**Caenorhabditis elegans CELE_F18A11.2 – CRAL-TRIO domain-containing protein**

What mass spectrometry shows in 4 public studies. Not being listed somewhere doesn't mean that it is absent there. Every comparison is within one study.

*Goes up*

* whole Caenorhabditis elegans worms | ufd-3 mutant vs wild type | 1.5-fold (n=3)

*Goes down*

* whole L1 larvae of Caenorhabditis elegans (wild type N2) | UV-B (60 mJ/cm2, 6 h) vs mock treatment | 4-fold (n=5)
* whole L1 larvae of Caenorhabditis elegans lin-52(n771) mutants | UV-B (60 mJ/cm2, 6 h) vs mock treatment | 2.2-fold (n=5)
* 1-day-old adult Caenorhabditis elegans wild-type worms | cisplatin (300 ug/ml, 6 h) vs untreated | 1.6-fold (n=4)

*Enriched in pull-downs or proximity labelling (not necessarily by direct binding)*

* streptavidin pull-downs of biotinylated proteins from whole Caenorhabditis elegans animals | DAF-16::TurboID pull-down vs control line pull-down, wild-type background | quantified only in DAF-16 wild type (n=3)